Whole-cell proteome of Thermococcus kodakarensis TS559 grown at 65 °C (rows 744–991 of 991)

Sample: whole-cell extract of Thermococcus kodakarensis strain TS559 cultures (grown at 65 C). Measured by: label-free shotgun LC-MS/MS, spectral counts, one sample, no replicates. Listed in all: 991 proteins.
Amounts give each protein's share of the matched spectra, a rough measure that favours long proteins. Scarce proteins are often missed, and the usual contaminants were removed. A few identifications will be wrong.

rank	gene	accession	name	abundance (ppm)
744	TK1734	Q5JJ45	Predicted sugar phosphatase, HAD superfamily	33
745	tmk	Q5JH21	Probable thymidylate kinase	33
746	nac	Q5JGB7	Nascent polypeptide-associated complex protein	33
747	TK0834	Q5JDF7	Transcription regulator, Lrp/AsnC family	33
748	rpl37e	Q5JIE1	Large ribosomal subunit protein eL37	33
749	TK0549	Q5JF50	Carbamoyl transferase, NodU family	33
750	TK2093	Q5JIL1	Membrane bound hydrogenase, 4Fe-4S cluster-binding subunit	33
751	TK1190	Q5JGF4	Predicted GTPase, containing NOG1 domain	33
752	TK0128	Q5JFF6	Predicted nucleic acid-binding protein, containing PIN domain	33
753	TK0312	Q5JFZ0	Metal-dependent phosphohydrolase, HD superfamily	33
754	TK2170	Q5JHI7	Zinc-dependent protease, TldD/PmbA family	33
755	TK1710	Q5JJ03	DUF86 domain-containing protein	33
756	TK1863	Q5JEM0	Predicted N6-adenine-specific DNA methylase	30
757	TK0480	Q5JD58	Metal-dependent phosphohydrolase, HD superfamily	30
758	TK0784	Q5JH96	DNA 5'-3' helicase	30
759	TK0121	Q5JFG3	Proline dehydrogenase, delta subunit	30
760	TK2143	Q5JHE9	Type-4 uracil-DNA glycosylase	30
761	TK0401	Q5JG84	Uncharacterized protein	30
762	purT	Q5JFN8	Formate-dependent phosphoribosylglycinamide formyltransferase	30
763	guaAA	Q5JFM4	GMP synthase [glutamine-hydrolyzing] subunit A	30
764	TK1430	Q5JDK4	Uncharacterized protein	30
765	TK2275	Q5JHT3	RNA-binding protein, containing PUA domain	30
766	nop10	Q5JE48	Ribosome biogenesis protein Nop10	30
767	surE	Q5JE78	5'-nucleotidase SurE	30
768	ribH	Q5JD31	6,7-dimethyl-8-ribityllumazine synthase	30
769	TK0934	Q5JI85	Molybdopterin-guanine dinucleotide biosynthesis protein B	30
770	TK0860	Q5JI27	Uncharacterized protein	30
771	TK0679	Q5JEZ6	non-specific serine/threonine protein kinase	30
772	TK2103	Q5JEV9	Uncharacterized protein	30
773	dac	Q6F4N1	Diacetylchitobiose deacetylase	30
774	truD	Q5JDB6	Probable tRNA pseudouridine synthase D	30
775	TK0706	Q5JG58	ABC-type iron(III)-siderophore transport system, periplasmic component fused to N-terminal uncharacterized domain	30
776	TK2045	Q5JDR0	SAM-dependent methyltransferase, UPF0020 family	30
777	TK0657	Q5JF70	ABC-type transport system, probable periplasmic component	30
778	TK0900	Q5JI53	RNA-binding protein	30
779	tfb2	P58109	Transcription initiation factor IIB 2	28
780	pelA	Q5JIB9	Protein pelota homolog	28
781	trpF	Q9YGB1	N-(5'-phosphoribosyl)anthranilate isomerase	28
782	TK0474	Q5JD64	Arginase	28
783	purD	Q5JFP1	Phosphoribosylamine--glycine ligase	28
784	TK2205	Q5JHM0	Threonine synthase	28
785	TK1334	Q5JGV4	UPF0200 protein TK1334	28
786	TK0169	Q5JFL2	HTH-type transcriptional regulator	28
787	TK1143	Q5JE72	Transcription regulator, PadR-like family	28
788	TK0503	Q5JD98	Cupin type-2 domain-containing protein	28
789	mre11	Q5JHP8	DNA double-strand break repair protein Mre11	28
790	TK1846	Q5JEK3	MoxR-related ATPase, AAA superfamily	28
791	mfnA	Q5JJ82	L-aspartate decarboxylase	28
792	TK2179	Q5JHL2	Uncharacterized protein TK2179	26
793	Tk-hypC	Q5JII0	Hydrogenase expression/formation protein HypC	26
794	TK1623	Q5JIS7	Methylmalonyl-CoA decarboxylase, delta subunit	26
795	TK0946	Q5JIA6	Uncharacterized protein	26
796	TK1693	Q5JIZ1	MIP18 family-like domain-containing protein	26
797	TK0950	Q5JIA2	Putative asparagine synthetase [glutamine-hydrolyzing]	26
798	dtdA	Q5JH30	D-aminoacyl-tRNA deacylase	26
799	TK2273	Q5JHT5	Predicted transcription regulator, CopG/RepA family	26
800	TK1849	Q5JEN4	DUF2118 domain-containing protein	26
801	rps14	Q5JJG2	Small ribosomal subunit protein uS14	26
802	TK1144	Q5JIG9	ABC-type multidrug transport system, ATPase component	24
803	TK2073	Q5JHU6	4Fe-4S cluster-binding protein	24
804	TK1883	Q5JER8	Transcription regulator, ArsR family	24
805	TK1857	Q5JEM6	GTPase, MMR1/HSR1 family	24
806	TK2241	Q5JHQ2	SAM-dependent methyltransferase, UbiE/COQ5 family	24
807	TK0961	Q5JIC2	Hydrogenase expression/formation protein HypE	24
808	TK0749	Q5JHD1	Probable molybdopterin-guanine dinucleotide biosynthesis protein A	24
809	TK1216	Q5JGG1	Membrane bound hydrogenase, NiFe-hydrogenase large subunit 1	24
810	TK1991	Q5JII9	Uncharacterized protein	24
811	rpo12	Q5JDM8	DNA-directed RNA polymerase subunit Rpo12	24
812	TK0168	Q5JFL3	Predicted transcription regulator, Lrp/AsnC family	24
813	TK2132	Q5JHG0	L-fuculose phosphate aldolase	24
814	spt4	Q5JIY5	Transcription elongation factor Spt4	24
815	TK0542	Q5JF25	Predicted nucleic acid-binding protein, containing PIN domain	24
816	TK1092	Q5JE23	Uncharacterized protein	24
817	TK1043	Q5JDY5	DUF4097 domain-containing protein	24
818	TK0057	Q5JEG8	Transcription regulator, Lrp/AsnC family	24
819	TK1484	Q5JJB6	Uncharacterized protein	24
820	rad50	Q5JHN1	DNA double-strand break repair Rad50 ATPase	24
821	TK0593	Q5JFC1	Uncharacterized protein	24
822	TK0331	Q5JG01	N-acetyltransferase, GNAT family	24
823	TK1744	Q5JJ35	Uncharacterized protein	22
824	TK0319	Q5JG13	Pterin-binding protein	22
825	rpl24e	Q5JGR5	Large ribosomal subunit protein eL24	22
826	TK0044	Q5JEE8	Archaeal flagella-related protein D, internal insertion	22
827	pyrC	Q5JJ91	Dihydroorotase	22
828	TK0733	Q5JHE6	Antitoxin	22
829	TK2017	Q5JDE2	Predicted stress-inducible protein, OsmC/Ohr family	22
830	TK2087	Q5JHU9	Membrane bound hydrogenase, MbhH subunit	22
831	TK0171	Q5JFL0	Uncharacterized protein	22
832	TK0776	Q5JHA4	Archaeal ATPase	22
833	TK2299	Q5JDB9	Anaerobic ribonucleoside-triphosphate reductase activating enzyme	22
834	pgk2	Q5JDW9	2-phosphoglycerate kinase	22
835	TK1577	Q5JIP0	Hypothetical membrane protein, conserved	22
836	HIT000016045	HIT000016045		22
837	secY	Q5JJH1	Protein translocase subunit SecY	22
838	TK2301	Q5JDB7	Phosphoglycolate phosphatase	22
839	TK1483	Q5JJB7	Uncharacterized protein	22
840	purE	Q5JDF5	N5-carboxyaminoimidazole ribonucleotide mutase	20
841	flaB4	Q9V2W8	Flagellin B4	20
842	TK0473	Q5JD65	HPt domain-containing protein	20
843	TK1168	Q5JE87	DUF2067 domain-containing protein	20
844	TK0686	Q5JG46	Glyceraldehyde 3-phosphate phosphatase	20
845	TK1824	Q5JDV5	KaiC-like domain-containing protein	20
846	TK0316	Q5JG16	Rubrerythrin-related protein, fused to C-terminal DUF835 domain	20
847	TK0005	Q5JEA3	CoA-binding protein	20
848	queE	Q5JGE6	7-carboxy-7-deazaguanine synthase	20
849	TK2249	Q5JHS8	TRP-repeat-containing protein	20
850	TK0037	Q5JED8	SAM-dependent methyltransferase, UbiE/COQ5 family	20
851	TK0353	Q5JCX2	Uncharacterized protein	20
852	TK1266	Q5JGL2	Predicted transcription regulator, containing CBS domains	20
853	TK2201	Q5JHM4	Hypothetical membrane protein	20
854	TK2269	Q5JHT9	KEOPS complex Cgi121-like subunit	20
855	rpl40e	Q5JJD3	Large ribosomal subunit protein eL40	20
856	TK0446	Q5JD43	PD-(D/E)XK endonuclease-like domain-containing protein	20
857	TK1329	Q5JGS6	Uncharacterized protein	20
858	TK1283	Q5JGM8	Predicted ATPase, PP-loop superfamily	20
859	TK1179	Q5JGD5	Adenylate cyclase, class 2	20
860	purL	Q5JFL7	Phosphoribosylformylglycinamidine synthase subunit PurL	20
861	TK2133	Q5JHF9	Uncharacterized protein	20
862	TK1194	Q5JGF0	UPF0212 protein TK1194	20
863	TK1270	Q5JGP1	PRC-barrel domain-containing protein	20
864	TK1248	Q5JGJ7	Phosphomevalonate dehydratase small subunit	20
865	TK0928	Q5JI91	Predicted DNA/RNA repair helicase	20
866	tiaS	Q5JF46	tRNA(Ile2) 2-agmatinylcytidine synthetase TiaS	20
867	TK2223	Q5JHN7	tRNA (guanine(37)-N(1))-methyltransferase	17
868	TK0630	Q5JF98	Methyl-accepting chemotaxis protein	17
869	TK1607	Q5JIQ8	Alanyl-tRNA synthetase-related protein (C-terminus)	17
870	TK0508	Q5JD90	Predicted transcription regulator, Lrp/AsnC family	17
871	TK0066	Q5JEF9	Predicted nucleic acid-binding protein, containing PIN domain	17
872	TK0027	Q5JED3	TsaA-like domain-containing protein	17
873	TK0658	Q5JF69	ABC-type transport system, ATPase component	17
874	TK0948	Q5JIA4	Threonylcarbamoyl-AMP synthase	17
875	TK0800	Q5JH80	RNA-binding protein, containing KH domain	17
876	tdk	Q5JGT7	Thymidine kinase	17
877	TK2192	Q5JHJ9	Dephospho-CoA kinase	17
878	TK0476	Q5JD62	Uncharacterized protein	17
879	TK1636	Q5JIV0	Ribosome maturation protein SDO1 homolog	17
880	engB	Q5JDM9	Probable GTP-binding protein EngB	17
881	TK2151	Q5JHH2	Putative transcriptional regulatory protein TK2151	17
882	TK1837	Q5JEL3	ASCH domain-containing protein	17
883	pyrK	Q5JJ90	Probable dihydroorotate dehydrogenase B (NAD(+)), electron transfer subunit	17
884	TK2109	Q5JEV3	Biotin synthase-related protein, radical SAM superfamily	17
885	TK1076	Q5JE05	Transcription regulator, SpoVT/AbrB family	17
886	TK0504	Q5JD97	Aspartate racemase	17
887	TK0649	Q5JF78	tRNA-binding protein	17
888	TK1463	Q5JH63	Uncharacterized protein	17
889	TK0547	Q5JF36	Metallophosphoesterase, calcineurin superfamily	17
890	TK0859	Q5JI28	PIN domain-containing protein	15
891	aor	Q5JE15	Tungsten-containing aldehyde ferredoxin oxidoreductase	15
892	cheB	Q5JF95	Protein-glutamate methylesterase/protein-glutamine glutaminase	15
893	TK1425	Q5JH27	RNA-free ribonuclease P	15
894	cca	Q5JJ38	CCA-adding enzyme	15
895	TK1996	Q5JII5	Uncharacterized protein	15
896	TK0109	Q5JFE4	Uncharacterized protein	15
897	TK0034	Q5JEC6	TOG domain-containing protein	15
898	kae1	Q5JEW3	tRNA N6-adenosine threonylcarbamoyltransferase	15
899	TK2167	Q5JHJ0	3'-phosphoadenosine 5'-phosphosulfate reductase, fused to N-terminal uncharacterized archaeal domain	13
900	TK1841	Q5JEK9	Predicted site-specific integrase-resolvase	13
901	TK0562	Q5JF37	UPF0251 protein TK0562	13
902	TK0667	Q5JEY4	Phosphoesterase	13
903	TK1872	Q5JEP5	2-hydroxyhepta-2,4-diene-1,7-dioate isomerase, FAA hydrolase family	13
904	mptE	Q5JFY2	6-hydroxymethyl-7,8-dihydropterin pyrophosphokinase	13
905	TK1681	Q5JIX0	UPF0282 protein TK1681	13
906	TK1273	Q5JGN8	SAM-dependent methyltransferase, UbiE/COQ5 family	13
907	TK1670	Q5JIY1	Prenyltransferase alpha-alpha toroid domain-containing protein	13
908	TK2088	Q5JHU8	Membrane bound hydrogenase, MbhI subunit	13
909	thiI	Q5JCY1	Probable tRNA sulfurtransferase	13
910	TK0290	Q5JFY5	Pyruvate-formate lyase-activating enzyme	13
911	TK0359	Q5JCZ0	rRNA small subunit methyltransferase F RNA-binding PUA-like domain-containing protein	13
912	TK1897	Q5JEQ4	Uncharacterized protein	13
913	TK0173	Q5JFK8	Thiamine-binding protein domain-containing protein	11
914	TK0852	Q5JI01	Radical SAM core domain-containing protein	11
915	TK0053	Q5JED9	Archaeal signal peptidase, A24 family	11
916	TK0590	Q5JFC4	Uncharacterized protein	11
917	TK1935	Q5JDP5	tRNA/rRNA cytosine-C5-methylase, NOL1/NOP2/Sun family	11
918	TK1207	Q5JGH0	HEAT repeat domain-containing protein	11
919	TK0448	Q5JD41	Predicted transcription regulator, containing DNA-binding HTH domain	11
920	TK0987	Q5JIC9	Biotin-protein ligase	11
921	TK1878	Q5JEN9	Alkylphosphonate utilization protein PhnP homolog, metallo-beta-lactamase superfamily	11
922	TK1828	Q5JDV1	Galactose-1-phosphate uridylyltransferase	11
923	pfkC	Q5JD05	ADP-specific phosphofructokinase	11
924	TK0592	Q5JFC2	Uncharacterized protein	11
925	TK1036	Q5JDX1	CBS domain-containing protein	11
926	TK0060	Q5JEG5	tRNA (cytidine(56)-2'-O)-methyltransferase	11
927	TK2285	Q5JDA3	Carbohydrate/pyrimidine kinase, PfkB family	11
928	TK0543	Q5JF24	Uncharacterized protein	11
929	TK0233	Q5JFS7	Ribosomal protein-serine acetyltransferase RimL homolog	11
930	TK0177	Q5JFK4	Uncharacterized protein	11
931	TK0144	Q5JFH2	Uncharacterized protein	11
932	TK1290	Q5JGQ3	Predicted nucleic acid-binding protein, containing PIN domain	11
933	TK0981	Q5JID5	tRNA (guanine(10)-N(2))-dimethyltransferase	11
934	TK1344	Q5JGU4	Uncharacterized protein	11
935	TK2121	Q5JEW8	DUF3201 domain-containing protein	11
936	TK1027	Q5JDY0	Predicted nucleic acid-binding protein, containing PIN domain	11
937	TK0493	Q5JD74	Hypothetical membrane protein, conserved, containing DUF11 domain	11
938	topA	Q5JE24	DNA topoisomerase 1	11
939	TK0687	Q5JG45	ASCH domain-containing protein	11
940	glmA	Q76HN4	Exo-beta-D-glucosaminidase	8.7
941	TK2135	Q5JHF7	23S rRNA (Uracil-5-)-methyltransferase	8.7
942	hel308	Q5JGV6	ATP-dependent DNA helicase Hel308	8.7
943	TK1201	Q5JGF9	Uncharacterized protein	8.7
944	TK0797	Q5JH83	DUF530 domain-containing protein	8.7
945	TK1119	Q5JE65	6-pyruvoyl-tetrahydropterin synthase	8.7
946	TK1331	Q5JGT9	Predicted transcription regulator, Lrp/AsnC family	8.7
947	rpo4	Q5JI52	DNA-directed RNA polymerase subunit Rpo4	8.7
948	TK1494	Q5JJD4	Transcription regulator, PadR-like family	8.7
949	TK2152	Q5JHH1	SAM-dependent RNA methyltransferase	8.7
950	TK0051	Q5JEE1	Protein-L-isoaspartate O-methyltransferase	8.7
951	TK2064	Q5JHX1	tRNA-t(6)A37 methylthiotransferase	8.7
952	TK1126	Q5JE58	2-oxoacid:ferredoxin oxidoreductases, gamma subunit	8.7
953	TK0161	Q5JFI8	ABC-type multidrug transport system, ATPase component	8.7
954	rsmA	Q5JI54	Probable ribosomal RNA small subunit methyltransferase A	8.7
955	TK0483	Q5JD75	Uncharacterized protein	8.7
956	TK0449	Q5JD40	Metal-dependent phosphohydrolase, HD superfamily	8.7
957	TK1451	Q5JH46	Predicted exosome subunit, DUF54 family	8.7
958	TK1639	Q5JIU7	Probable bis(5'-adenosyl)-triphosphatase, HIT family	8.7
959	TK0512	Q5JD86	Predicted zinc-dependent protease	8.7
960	TK1743	Q5JJ36	Glycoside hydrolase	8.7
961	thiL	Q5JI30	Thiamine-monophosphate kinase	8.7
962	TK0951	Q5JIA1	XPA-binding protein 1 homolog	8.7
963	XP986630	XP986630		8.7
964	TK0230	Q5JFR9	ABC-type multidrug transport system, ATPase component	8.7
965	ENSEMBL:ENSP00000377550	ENSEMBL:ENSP00000377550		8.7
966	TK2108	Q5JEV4	Hypothetical membrane protein, conserved	8.7
967	TK0467	Q5JG97	Uncharacterized protein	8.7
968	TK0269	Q5JFW9	Transketolase, C-terminal section	8.7
969	TK0236	Q5JFS4	Uncharacterized protein	8.7
970	TK0406	Q5JD24	Predicted transcription regulator, SpoVT/AbrB family	8.7
971	TK0883	Q5JI37	CBS domain-containing protein	8.7
972	cas1	Q5JGA9	CRISPR-associated endonuclease Cas1	8.7
973	TK1507	Q5JJF0	Ribosomal RNA small subunit methyltransferase C	8.7
974	TK0813	Q5JH67	DUF2258 domain-containing protein	8.7
975	TK1746	Q5JJ33	Uncharacterized protein	8.7
976	TK2082	Q5JHV4	Membrane bound hydrogenase, MbhC subunit	8.7
977	TK0335	Q5JG29	Antitoxin	8.7
978	atpI	Q5JDS2	A-type ATP synthase subunit I	8.7
979	TK0634	Q5JF94	Chemotaxis histidine kinase, flame shift	8.7
980	ef1b	Q5JFE1	Elongation factor 1-beta	6.5
981	TK1972	Q5JGB8	Hypothetical membrane protein, conserved, containing TPR-repeat domains	6.5
982	TK0862	Q5JI25	YgiT-type zinc finger protein	6.5
983	TK1136	Q5JE79	Uncharacterized protein	6.5
984	TK0712	Q5JG52	Hydrolase, metallo-beta-lactamase superfamily	6.5
985	TK2044	Q5JDR1	Uncharacterized protein	6.5
986	TK1069	Q5JE12	Type II toxin-antitoxin system PemK/MazF family toxin	6.5
987	TK0090	Q5JEJ6	S-layer protein C-terminal domain-containing protein	6.5
988	lon	Q8NKS6	Archaeal Lon protease	6.5
989	TK0690	Q5JG42	Molybdopterin oxidoreductase, molybdopterin-binding subunit	6.5
990	TK1807	Q5JJ89	Radical SAM core domain-containing protein	6.5
991	TK2095	Q5JIK9	Rubrerythrin-related protein	6.5